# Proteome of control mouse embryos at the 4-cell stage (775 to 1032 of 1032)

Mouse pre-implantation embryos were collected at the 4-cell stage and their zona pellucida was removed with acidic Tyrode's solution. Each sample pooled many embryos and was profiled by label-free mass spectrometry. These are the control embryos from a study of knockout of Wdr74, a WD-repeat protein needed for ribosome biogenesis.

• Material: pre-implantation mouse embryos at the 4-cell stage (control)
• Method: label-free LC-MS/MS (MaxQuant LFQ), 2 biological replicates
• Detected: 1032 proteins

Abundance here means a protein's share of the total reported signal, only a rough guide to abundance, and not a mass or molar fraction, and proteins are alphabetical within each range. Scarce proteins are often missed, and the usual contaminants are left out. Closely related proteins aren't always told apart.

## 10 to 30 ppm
• Aip
• Aldh16a1
• Aldh3a2
• Amacr
• Ankrd44
• Ano10
• Anxa2
• Ap2b1
• Atl3
• Atp5pb
• Atp5pd
• Bcl2l13
• Bpnt1
• Cab39l
• Ciao2b
• Clpb
• Csad
• Cyb5b
• Cyc1
• Ddx39a/Ddx39b
• Dhx9
• Dnajb6
• Dync1i2
• Dync1li1
• Dynll2
• Efl1
• Eif2b5
• Eif3e
• Eif3i
• Eif4h
• Erp29
• Esyt1
• Ethe1
• Fam162a
• Fbp2
• Fbxo15
• Fubp1
• Galk1
• Gdi1
• Glod4
• Golga5
• Gpx1
• Gpx4
• Hectd1
• Hnrnph1/Hnrnph2
• Iqgap2
• Ist1
• Ivd
• Jpt2
• Kntc1
• Kpna3
• Lactb
• Lrrc59
• Lsm14b
• Man2c1
• Mapk3
• Mcm4
• Mlec
• Msh2
• Mtco2
• Mtmr7
• Naa16
• Naa30
• Nsun2
• Nucb1
• Ola1
• Oxsr1
• Pabpn1
• Parp4
• Pcca
• Pdhx
• Pdlim1
• Pfas
• Pkp1
• Pld1
• Polr1c
• Ppm1a
• Ppme1
• Ppp2r2a
• Ppp4r1
• Ppp6c
• Prmt1
• Prps1/Prps2
• Psmb3
• Psmc4
• Psmd12
• Psmd4
• Psmf1
• Ptbp1
• Ptgr1
• Rab10
• Rab18
• Rap1b
• Rdh11
• Relch
• Rhoa/Rhoc
• Rpe
• Rps10
• Rps17
• Rps21
• Rps25
• Rps5
• Rras2
• Rrm1
• Scamp3
• Sfpq
• Slc25a35
• Slc44a2
• Sms
• Snu13
• Snx9
• Stk4/Stk3
• Stmn1
• Syncrip
• Synj1
• Tacc2
• Tcea1
• Tfam
• Thnsl1
• Tpm3/Tpm1/Tpm2
• Tpr
• Uap1
• Ube2d2
• Ube3a
• Usp47
• Vbp1
• Vps4a
• Wdr11
• Zw10

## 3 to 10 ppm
• Aaas
• Abcf3
• Abr
• Acsl4
• Adss1
• Aimp2
• Ankfy1
• Ap1g1
• Arpc3
• Atad1
• Atp1b3
• Atp2b1/Atp2b4
• Atp6ap2
• Bola2
• C1qbp
• C2cd5
• Cab39
• Cast
• Chmp5
• Cip2a
• Cnn3
• Cox6b1
• Cpne1
• Csnk2a1
• Ctnnb1
• Cyfip1
• Dclk2
• Dctn2
• Dhodh
• Dnajc9
• Eif4e1b
• Eps15
• Exosc4
• Fasn
• Fmnl3
• Gak
• Gfm1
• Golga2
• Golph3
• Huwe1
• Kif5b
• Kyat3
• Lrpprc
• Lsm1
• Lsm2
• Lztfl1
• Mad2l1bp
• Mcm7
• Me1
• Micu1
• Mob4
• Mpst
• Nae1
• Nedd8
• Npl
• Nudt7
• Osbpl8
• Pak1
• Pcmt1
• Pde3a
• Pdpr
• Pfdn5
• Pigk
• Pik3c3
• Pmm2
• Ppp1cb
• Prdx6
• Psmc3
• Psme3
• Ptpa
• Ester hydrolase C11orf54 homolog (Q91V76)
• Rab32
• Rab3a
• Rab5b
• Rabggtb
• Rala
• Rfpl4a
• Rnf14
• Rpl27
• Rps28
• RTRAF
• Samhd1
• Scamp2
• Septin7
• Sil1
• Sirt2
• Slc30a3
• Stt3a
• Surf4
• Tmem168
• Top2a
• Trappc12
• Trip13
• Ttc38
• Ttc5
• Ttn
• Twf1
• Ubxn4
• Ufd1
• Uqcc1
• Usp46/Usp12
• Uvrag
• Vars1
• Vcpip1
• Vps29
• Xpnpep1
• Zpr1
• Zwilch

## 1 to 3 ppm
• Acbd7
• Atg7
• Dnpep
• Fam91a1
• Hmox2
• Kif2a
• Lpcat1
• Myo10
• Naprt
• Nccrp1
• Pan2
• Psme4
• Rock1
• Rps6ka3
• Sbno1
• Snd1

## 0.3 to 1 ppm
• Atg3
• Gcc2
• Psmg1
• Skic8
• Washc5